Zymomonas mobilis ZMO1334 YceI family protein

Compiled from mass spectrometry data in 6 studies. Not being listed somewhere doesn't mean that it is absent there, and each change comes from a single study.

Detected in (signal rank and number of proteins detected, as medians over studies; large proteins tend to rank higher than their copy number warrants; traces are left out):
cultured cells [rank 740 of 1500 (6 studies, 520 to 840)]

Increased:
lignocellulose-derived inhibitors vs none, mid-glucose phase, in xylose-utilizing Zymomonas mobilis 2032 cells fermenting synthetic hydrolysate: 1.8× (n=3)
cellobiose-adapted growth vs glucose growth, in cell pellets of Zymomonas mobilis ZM4 expressing Caulobacter crescentus glycosyl hydrolase GH3: 4.8× (n=3)
sucrose-adapted growth vs glucose growth, in cell pellets of Zymomonas mobilis ZM4 expressing Caulobacter crescentus glycosyl hydrolase GH3: 2.7× (n=3)
aerobic vs anaerobic growth, rich medium, growth phase, in Zymomonas mobilis ZM4 cells grown in rich medium with glucose: 3.5× (n=3)
aerobic vs anaerobic growth, rich medium, stationary phase, in Zymomonas mobilis ZM4 cells grown in rich medium with glucose: 4.3× (n=3)
6 h vs first sample during ammonium-limited shift to N2 fixation, in anaerobic minimal-medium cultures of Zymomonas mobilis ZM4 grown on glucose: 1.9× (n=3)
25% hydrolysate vs minimal medium, in Zymomonas mobilis ZM4 cultures grown anaerobically: 1.8× (n=3)
0.8 M ethanol vs untreated minimal medium, in Zymomonas mobilis ZM4 cultures grown anaerobically: 1.6× (n=3)
0.15 M isobutanol vs untreated minimal medium, in Zymomonas mobilis ZM4 cultures grown anaerobically: 2× (n=4)

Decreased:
100% hydrolysate vs minimal medium, in Zymomonas mobilis ZM4 cultures grown anaerobically: 2× (n=3)